== Sus scrofa Proprotein convertase subtilisin/kexin type 1 inhibitor (PCSK1N) [A0A5G2R3T8] ==

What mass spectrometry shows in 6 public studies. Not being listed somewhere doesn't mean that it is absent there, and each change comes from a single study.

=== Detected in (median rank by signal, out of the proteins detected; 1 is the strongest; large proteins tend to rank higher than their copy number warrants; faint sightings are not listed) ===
- cerebrospinal fluid | no. 40 of 740 (1 study)
- caudate nucleus | no. 580 of 5100 (1 study)
- cerebral cortex | no. 610 of 4600 (1 study)
- pituitary gland | no. 1300 of 6400 (1 study)
- right atrium | no. 1300 of 5200 (1 study)
- left atrium | no. 1400 of 5200 (1 study)
- right ventricle | no. 1800 of 5000 (1 study)
- pancreas | no. 2200 of 6500 (2 studies, 1700 to 2800)
- left ventricle | no. 2100 of 5000 (1 study)
- anterior pituitary cells | no. 3000 of 6400 (1 study)